Title: NKX2-8 Homeobox protein Nkx-2.8, Homo sapiens

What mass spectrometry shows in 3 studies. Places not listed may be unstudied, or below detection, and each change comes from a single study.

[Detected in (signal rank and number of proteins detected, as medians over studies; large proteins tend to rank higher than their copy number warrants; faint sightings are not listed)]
- prostate cancer cells [#4900 of 9600 (1 study)]

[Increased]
- human Ff-I01 iPSCs differentiated into hepatocyte-like cells in 2D culture | day 9 of differentiation vs day 0 iPSCs | 1.9-fold (n=3)
- human Ff-I01 iPSCs differentiated into hepatocyte-like cells in 2D culture | day 11 of differentiation vs day 0 iPSCs | 3.3-fold (n=3)
- human Ff-I01 iPSCs differentiated into hepatocyte-like cells in 2D culture | day 13 of differentiation vs day 0 iPSCs | 4.6-fold (n=3)
- human Ff-I01 iPSCs differentiated into hepatocyte-like cells in 2D culture | day 17 of differentiation vs day 0 iPSCs | 8.3-fold (n=2)
- human Ff-I01 iPSCs differentiated into hepatocyte-like cells in 2D culture | day 21 of differentiation vs day 0 iPSCs | 3.5-fold (n=3)

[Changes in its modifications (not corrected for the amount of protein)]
- S79 phosphorylation (O15522): human OVCAR-8 ovarian cancer cells | brigatinib (2.5 µM, 24 h) vs untreated | 2.2-fold higher (n=3)